# (DL)-glycerol-3-phosphatase 2 (GPP2), Arabidopsis thaliana [Q8VZP1]

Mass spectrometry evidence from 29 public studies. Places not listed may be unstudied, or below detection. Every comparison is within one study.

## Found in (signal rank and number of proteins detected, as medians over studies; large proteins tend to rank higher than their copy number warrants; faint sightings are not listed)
- cell suspension culture [no. 1600 of 4800 (1 study)]
- seedling [no. 1800 of 6000 (6 studies, 360 to 2600)]
- root [no. 2200 of 6200 (4 studies, 1100 to 3600)]
- leaf [no. 1700 of 3200 (5 studies, 1500 to 2300)]
- whole plant [no. 2200 of 4600 (4 studies, 1500 to 2800)]
- rosette [no. 1800 of 3100 (2 studies, 1600 to 2100)]
- leaf epidermis [no. 2000 of 3700 (1 study)]
- shoot [no. 2500 of 5200 (2 studies, 2300 to 2800)]
- seed [no. 3600 of 7800 (1 study)]
- cultured cells [no. 3400 of 5100 (2 studies, 2200 to 4600)]

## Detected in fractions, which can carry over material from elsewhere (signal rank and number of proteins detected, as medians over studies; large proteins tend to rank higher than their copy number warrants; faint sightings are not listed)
- cell suspension culture, soluble fraction [no. 1000 of 6000 (1 study)]

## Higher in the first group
- nitrogen starvation vs control with nitrogen, in atg7 knockout [Arabidopsis thaliana plants]: 1.6-fold (n=4)

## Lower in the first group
- pNHP2 line vs wild type [leaves of 28-day-old Arabidopsis thaliana plants]: 1.5-fold (n=3)
- lincomycin vs untreated, in Col-0 [6-day-old Arabidopsis thaliana Col-0 seedlings]: 2.4-fold (n=3)